# Mus musculus Dnaaf2 (Protein kintoun)

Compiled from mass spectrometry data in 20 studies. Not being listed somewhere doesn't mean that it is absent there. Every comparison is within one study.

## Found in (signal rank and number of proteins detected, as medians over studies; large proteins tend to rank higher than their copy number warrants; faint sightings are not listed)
- round spermatids — rank 1300 of 6100 (2 studies, 640 to 1900)
- testis — rank 2100 of 5900 (5 studies, 1500 to 4800)
- embryonic stem cells — rank 3200 of 5500 (2 studies, 2700 to 3600)
- spermatocytes — rank 3600 of 7000 (1 study)
- pluripotent stem cells — rank 4100 of 7000 (1 study)
- MutuDC cells — rank 4000 of 6400 (1 study)
- CD8+ T cells — rank 4900 of 7900 (1 study)
- embryonic fibroblasts — rank 4700 of 7300 (2 studies, 3500 to 5900)
- spermatogonia — rank 5000 of 7300 (1 study)
- somites — rank 5100 of 7500 (1 study)
- B16-F10 cells — rank 5100 of 7400 (1 study)
- T cells — rank 5200 of 7400 (1 study)

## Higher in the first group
- anti-CD40 + IL-4 (40 h) vs naive [B cells purified from lymph nodes of adult C57BL/6 mice]: quantified only in CD40 + IL-4 (n=3)
- 4.5 h anti-CD3 restimulation vs IL-2 only, wild type [in vitro activated cytotoxic T lymphocytes from mouse, maintained in IL-2]: 9.8× (n=4)
- early pachytene vs zygotene spermatocytes [sorted male germ cells from mouse testis]: 6.1× (n=3)

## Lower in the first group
- Myc knockout vs control [splenic follicular B cells from mice, sorted and activated in culture with anti-IgM and IL-4 for 24 h]: 1.8× (n=3)
- Usp30 knockout vs wild type, both restimulated with anti-CD3 for 4.5 h [in vitro activated cytotoxic T lymphocytes from mouse, maintained in IL-2]: 1.7× (n=4)
- cycloheximide vs none, during 4.5 h anti-CD3 restimulation, wild type [in vitro activated cytotoxic T lymphocytes from mouse, maintained in IL-2]: 11× (n=4)
- cycloheximide vs none, during 4.5 h anti-CD3 restimulation, Usp30 knockout [in vitro activated cytotoxic T lymphocytes from mouse, maintained in IL-2]: 6× (n=4)
- round spermatids vs late diplotene spermatocytes [sorted male germ cells from mouse testis]: 1.6× (n=3)
- zygotene vs leptotene spermatocytes [sorted male germ cells from mouse testis]: 3× (n=3)
- NHWD870 (4 mg/kg, 3 weeks) vs untreated [testis of six-week-old male C57 mice]: 1.6× (n=3)